# Dbt (Lipoamide acyltransferase component of branched-chain alpha-keto acid dehydrogenase complex, mitochondrial) in Mus musculus [P53395] (entries 1 to 227 of 454)

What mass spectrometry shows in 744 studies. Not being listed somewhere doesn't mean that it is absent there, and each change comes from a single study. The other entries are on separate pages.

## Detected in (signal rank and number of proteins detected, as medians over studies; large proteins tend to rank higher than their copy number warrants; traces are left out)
• gastric epithelial cells; rank 95 of 4400 (1 study)
• prostate; rank 120 of 3100 (2 studies, 75 to 160)
• kidney tubules; rank 210 of 6100 (2 studies, 170 to 240)
• brown adipose tissue; rank 220 of 3800 (12 studies, middle half 180 to 260)
• kidney; rank 260 of 4600 (29 studies, middle half 210 to 380)
• hepatocytes; rank 240 of 3900 (5 studies, 140 to 420)
• left ventricle; rank 280 of 4600 (7 studies, 190 to 490)
• gonadal adipose tissue; rank 340 of 6400 (1 study)
• right ventricle; rank 290 of 4800 (4 studies, 250 to 360)
• heart left ventricle; rank 230 of 2900 (7 studies, 150 to 570)
• adipose tissue; rank 360 of 6500 (1 study)
• pancreas; rank 260 of 2700 (5 studies, 91 to 440)
• primary hepatocytes; rank 360 of 4900 (2 studies, 170 to 560)
• colonic mucus; rank 200 of 1500 (1 study)
• liver; rank 360 of 4500 (97 studies, middle half 260 to 460)
• stomach; rank 490 of 7700 (3 studies, 270 to 1400)
• submandibular gland; rank 360 of 3900 (1 study)
• subcutaneous white adipose tissue; rank 450 of 6100 (3 studies, 350 to 900)
• heart; rank 340 of 3400 (37 studies, middle half 280 to 400)
• cardiomyocytes; rank 250 of 1600 (4 studies, 210 to 610)
• tendon; rank 390 of 3600 (1 study)
• left atrium; rank 480 of 5300 (2 studies, 390 to 570)
• right atrium; rank 500 of 5500 (2 studies, 370 to 620)
• colon epithelium (Mus musculus with Citrobacter rodentium); rank 540 of 6300 (1 study)
• subcutaneous adipose tissue; rank 550 of 6200 (2 studies, 480 to 620)
• lung fibroblasts; rank 610 of 7100 (1 study)
• heart infarct border zone; rank 400 of 2900 (1 study)
• muscle-tendon junction; rank 460 of 3400 (1 study)
• epididymal white adipose tissue; rank 540 of 4800 (5 studies, 380 to 770)
• glomerulus; rank 520 of 4200 (5 studies, 430 to 2900)
• muscle; rank 480 of 3500 (3 studies, 360 to 650)
• forebrain; rank 700 of 7600 (1 study)
• soleus muscle; rank 570 of 4800 (5 studies, 440 to 800)
• visceral adipose tissue; rank 680 of 6300 (2 studies, 540 to 810)
• kidney cortex; rank 360 of 1700 (2 studies, 320 to 410)
• glomeruli; rank 890 of 9700 (1 study)
• colon epithelial cells; rank 690 of 5800 (4 studies, 440 to 760)
• mixed forebrain culture; rank 530 of 3300 (1 study)
• skeletal muscle fibers; rank 380 of 1700 (2 studies, 310 to 450)
• large intestine; rank 800 of 7300 (1 study)
• sublingual gland; rank 600 of 3900 (1 study)
• alveolar type 2 cells; rank 610 of 3700 (1 study)
• thoracic aorta; rank 700 of 4400 (2 studies, 460 to 940)
• kidney (Mus musculus with Mouse kidney parvovirus); rank 480 of 2100 (1 study)
• skeletal muscle; rank 620 of 3200 (14 studies, middle half 480 to 700)
• small intestine; rank 870 of 6000 (2 studies, 710 to 1000)
• lacrimal gland; rank 440 of 1500 (1 study)
• triceps brachii muscle; rank 510 of 2000 (1 study)
• kidney glomerulus; rank 1100 of 8800 (1 study)
• mesangial cells; rank 700 of 3500 (1 study)
• diaphragm; rank 960 of 6100 (1 study)
• BMA3.1A7 cells; rank 930 of 5500 (1 study)
• quadriceps muscle; rank 700 of 3100 (3 studies, 480 to 850)
• abscess interface (Mus musculus with Staphylococcus aureus); rank 590 of 2200 (1 study)
• pancreatic epithelial cells; rank 930 of 5400 (1 study)
• ovary; rank 1100 of 6900 (2 studies, 1000 to 1100)
• hepatoma cells; rank 1200 of 8600 (1 study)
• reprogrammed hepatocytes; rank 800 of 3800 (1 study)
• gonadal white adipocytes; rank 1200 of 7600 (1 study)
• type II pneumocytes; rank 540 of 1600 (1 study)
• liver-recruited macrophages; rank 930 of 4600 (1 study)
• colon absorptive progenitor cells; rank 560 of 1600 (1 study)
• cortical cultures (Mus musculus with Human alphaherpesvirus 1); rank 880 of 4100 (1 study)
• Y1 cells; rank 820 of 3400 (1 study)
• colon enterocytes; rank 560 of 1500 (1 study)
• IMG microglial cells; rank 1300 of 7700 (2 studies, 1200 to 1400)
• hippocampal CA pyramidal cell layer; rank 880 of 3800 (1 study)
• distal colon; rank 1100 of 6000 (1 study)
• astrocytes; rank 1200 of 6800 (2 studies, 750 to 1700)
• brain endothelial cells; rank 980 of 4300 (5 studies, 560 to 1300)
• cortical cultures; rank 980 of 4200 (1 study)
• proximal colon; rank 1200 of 5900 (1 study)
• colon crypt stem cells; rank 620 of 1600 (1 study)
• lung; rank 1100 of 5400 (20 studies, middle half 1000 to 1500)
• LM3 cells; rank 1200 of 5800 (1 study)
• rectus femoris muscle; rank 840 of 2700 (1 study)
• preosteoclasts; rank 1200 of 5600 (1 study)
• blastocyst; rank 1100 of 4400 (3 studies, 770 to 1200)
• pancreatic islets; rank 1300 of 5900 (5 studies, 1100 to 1800)
• CLU177 cells; rank 1100 of 4100 (1 study)
• thalamus; rank 1500 of 8800 (1 study)
• gastrocnemius muscle; rank 910 of 3100 (6 studies, 750 to 1200)
• Paneth cells (Mus musculus with Salmonella enterica); rank 1100 of 4600 (1 study)
• cerebral microvessels; rank 800 of 2300 (1 study)
• small intestine epithelium; rank 1100 of 4200 (2 studies, 950 to 1200)
• blood progenitor cells; rank 1500 of 8300 (1 study)
• RAW264.7 cells; rank 1200 of 4900 (5 studies, 890 to 1400)
• B16-F10 cells; rank 1400 of 7400 (1 study)
• dentate gyrus; rank 1200 of 4700 (1 study)
• activated B cells; rank 1500 of 7800 (2 studies, 990 to 2000)
• cortical astrocytes; rank 1400 of 6500 (1 study)
• hippocampal neurons; rank 1500 of 7300 (2 studies, 900 to 2100)
• aorta; rank 1000 of 3600 (5 studies, 610 to 1900)
• J774A.1 cells; rank 1300 of 5900 (1 study)
• dentate gyrus granule cell layer; rank 1100 of 3700 (1 study)
• Paneth cells; rank 1200 of 4600 (1 study)
• KP-1 cells; rank 1100 of 3600 (1 study)
• ML-1 cells; rank 1500 of 7000 (1 study)
• colon secretory progenitor cells; rank 610 of 1100 (1 study)
• podocytes; rank 1400 of 5500 (2 studies, 820 to 1900)
• circle of Willis; rank 1200 of 4000 (1 study)
• B16 cells; rank 1400 of 5600 (1 study)
• muscle stem cells; rank 1400 of 5900 (2 studies, 760 to 2100)
• spleen B cells; rank 1400 of 5900 (2 studies, 1200 to 1600)
• N9 microglia; rank 1500 of 6300 (1 study)
• NSC-34 cells; rank 1500 of 6300 (1 study)
• glomerular endothelial cells; rank 1200 of 4000 (1 study)
• Purkinje cells; rank 960 of 2600 (1 study)
• immortalized macrophages; rank 1300 of 4900 (1 study)
• cortical neurons; rank 1400 of 5500 (7 studies, 640 to 2100)
• intestinal organoids; rank 1300 of 4600 (3 studies, 1200 to 1500)
• splenic red pulp macrophages; rank 1600 of 6400 (1 study)
• hypothalamus; rank 1600 of 6000 (7 studies, 960 to 2000)
• olfactory bulb; rank 1200 of 3600 (3 studies, 1100 to 2000)
• T cells; rank 1600 of 6100 (3 studies, 1500 to 3400)
• pancreatic cancer cells; rank 1700 of 7100 (1 study)
• 3T3-L1 adipocytes; rank 960 of 2200 (1 study)
• middle cerebral artery; rank 670 of 1100 (1 study)
• cortical neurons (Mus musculus with West Nile virus); rank 1400 of 4800 (1 study)
• cancer-associated fibroblasts; rank 1500 of 5500 (1 study)
• MIN6 cells; rank 1900 of 8300 (1 study)
• ileum; rank 1600 of 6100 (1 study)
• pluripotent stem cells; rank 1800 of 7000 (1 study)
• colon; rank 1200 of 3400 (11 studies, middle half 1000 to 1300)
• thymus; rank 1900 of 7800 (3 studies, 1500 to 2300)
• cortical thymic epithelial cells; rank 1100 of 2900 (1 study)
• spinal cord stem cell cultures; rank 1500 of 4900 (1 study)
• nucleus accumbens; rank 1200 of 3400 (2 studies, 910 to 1600)
• cardiac outflow tract; rank 1700 of 6200 (1 study)
• intestinal epithelial cells; rank 1800 of 7300 (1 study)
• intestine; rank 1700 of 6000 (4 studies, 860 to 3700)
• small mesenteric artery; rank 700 of 1100 (1 study)
• microglia; rank 1600 of 5600 (10 studies, middle half 1500 to 2000)
• brain; rank 1500 of 5000 (41 studies, middle half 1300 to 1800)
• gonadal white adipose tissue; rank 700 of 1000 (1 study)
• testis; rank 1600 of 5200 (9 studies, middle half 1400 to 1900)
• Hoxb8-derived macrophages; rank 1600 of 5100 (2 studies, 1300 to 1800)
• macrophages; rank 1600 of 5500 (2 studies, 1300 to 1900)
• superior mesenteric artery; rank 1100 of 2400 (1 study)
• Ba/F3 cells; rank 1500 of 4900 (3 studies, 1500 to 2000)
• mIMCD-3 cells; rank 1600 of 5100 (2 studies, 1400 to 1700)
• aortic arch; rank 970 of 1900 (2 studies, 830 to 1100)
• AML12 cells; rank 1700 of 5800 (2 studies, 1400 to 1900)
• skin; rank 1600 of 5400 (2 studies, 1300 to 1900)
• granulosa cells; rank 1300 of 3200 (1 study)
• tibialis anterior muscle; rank 990 of 2000 (3 studies, 900 to 1200)
• cerebral cortex; rank 1700 of 5600 (12 studies, middle half 1500 to 1900)
• hematopoietic progenitor cells; rank 1800 of 6600 (1 study)
• trachea; rank 820 of 1300 (1 study)
• spleen; rank 1900 of 7000 (10 studies, middle half 1500 to 2400)
• pulmonary artery smooth muscle cells; rank 1100 of 2200 (1 study)
• embryo head; rank 2000 of 7400 (1 study)
• sciatic nerve; rank 1800 of 6400 (5 studies, 1600 to 2100)
• naive CD8+ T cells; rank 1600 of 4700 (2 studies, 1400 to 1800)
• peritoneal macrophages; rank 1900 of 6800 (1 study)
• fibroblasts; rank 1900 of 6400 (2 studies, 1700 to 2000)
• jejunum; rank 1700 of 5400 (3 studies, 1600 to 2200)
• CGR8 cells; rank 1800 of 6000 (1 study)
• C2C12 cells; rank 2000 of 7200 (1 study)
• cerebellum; rank 1700 of 5500 (9 studies, middle half 1500 to 2200)
• inhibitory forebrain neurons; rank 1400 of 3800 (1 study)
• cecum; rank 1500 of 4200 (1 study)
• anterior presomitic mesoderm; rank 2100 of 7500 (1 study)
• somites; rank 2100 of 7500 (1 study)
• Neuro-2a cells; rank 2000 of 6900 (3 studies, 1700 to 2200)
• urine; rank 1100 of 2000 (1 study)
• suprachiasmatic nucleus; rank 950 of 1500 (1 study)
• BV-2 cells; rank 1900 of 6100 (4 studies, 870 to 2300)
• MH22a cells; rank 1900 of 6300 (1 study)
• KPK cells; rank 1500 of 3700 (1 study)
• dorsal root ganglion; rank 2200 of 7900 (3 studies, 1200 to 2400)
• hippocampus; rank 1700 of 4500 (35 studies, middle half 1400 to 2000)
• small cell lung cancer cells; rank 1900 of 5700 (1 study)
• striatum; rank 1800 of 5400 (8 studies, middle half 1700 to 2000)
• gastruloids; rank 1800 of 5000 (1 study)
• posterior presomitic mesoderm; rank 2100 of 7400 (1 study)
• iKras PDAC cells; rank 1800 of 5100 (1 study)
• CD8+ T cells; rank 2100 of 6700 (12 studies, middle half 1800 to 2200)
• natural killer cells; rank 1700 of 4600 (2 studies, 1500 to 1900)
• MEF cells; rank 1800 of 5100 (1 study)
• AML cells; rank 1900 of 5600 (1 study)
• immortalized bone marrow-derived macrophages; rank 1800 of 5100 (3 studies, 720 to 2100)
• osteoclasts; rank 1500 of 3400 (1 study)
• aortic root; rank 1300 of 2400 (1 study)
• bone marrow; rank 2200 of 7600 (2 studies, 1500 to 3000)
• corpus callosum; rank 1800 of 5100 (2 studies, 1600 to 2100)
• paw skin; rank 2200 of 6900 (2 studies, 1900 to 2400)
• fetal liver HSPCs; rank 1600 of 3800 (1 study)
• prefrontal cortex; rank 2000 of 5600 (4 studies, 1300 to 3100)
• embryo; rank 2000 of 5400 (2 studies, 680 to 3200)
• cortex; rank 1700 of 4200 (1 study)
• intestinal crypts; rank 1700 of 4100 (1 study)
• renal proximal tubule cells; rank 1200 of 2000 (1 study)
• primary neurons; rank 2600 of 9200 (1 study)
• marginal zone B cells; rank 1900 of 4900 (1 study)
• embryonic fibroblasts; rank 2200 of 6400 (20 studies, middle half 1900 to 2600)
• splenic marginal zone B cells; rank 1900 of 4900 (1 study)
• spinal cord neural stem cells; rank 2000 of 5400 (1 study)
• activated splenocytes; rank 2000 of 5000 (1 study)
• bone marrow-derived dendritic cells (Mus musculus with Murine coronavirus); rank 1400 of 2600 (1 study)
• cortical GFP-negative cells; rank 1800 of 3900 (2 studies, 1600 to 1900)
• lineage-negative bone marrow cells; rank 1800 of 4000 (1 study)
• embryonic cerebral cortex; rank 2200 of 6200 (2 studies, 2000 to 2400)
• frontal cortex; rank 2100 of 5400 (2 studies, 1300 to 2800)
• forebrain excitatory neurons; rank 1900 of 4700 (1 study)
• peritoneal exudate cells; rank 2000 of 4700 (1 study)
• bone marrow-derived macrophages; rank 2100 of 5600 (10 studies, middle half 1900 to 2400)
• embryonic stem cells; rank 2000 of 4900 (24 studies, middle half 1500 to 2400)
• LLC cells; rank 2100 of 5500 (1 study)
• CD4+ T cells; rank 2300 of 6600 (8 studies, middle half 1600 to 2800)
• tenocytes; rank 2300 of 6200 (1 study)
• mast cells; rank 2300 of 6600 (1 study)
• bEnd.3 cells; rank 2100 of 5300 (2 studies, 1900 to 2300)
• neural stem cells; rank 2300 of 6500 (2 studies, 1200 to 3500)
• spinal cord macrophages; rank 2700 of 8400 (1 study)
• MutuDC cells; rank 2400 of 6400 (1 study)
• cultured microglia; rank 2500 of 7000 (1 study)
• peritoneal mast cells; rank 2000 of 4700 (1 study)
• naive CD4+ T cells; rank 1800 of 3800 (2 studies, 1600 to 2100)
• calvarial osteoblasts; rank 2100 of 4800 (1 study)
• B cells; rank 2300 of 6000 (3 studies, 760 to 3400)
• back skin; rank 1800 of 3600 (1 study)
• leukemia stem cells; rank 2400 of 6100 (2 studies, 2200 to 2500)
• brainstem; rank 1800 of 3300 (1 study)
• lymph node fibroblastic reticular cells; rank 1600 of 2800 (1 study)
• sperm; rank 2000 of 4200 (3 studies, 1200 to 2200)
• alveolar macrophages; rank 2000 of 4000 (1 study)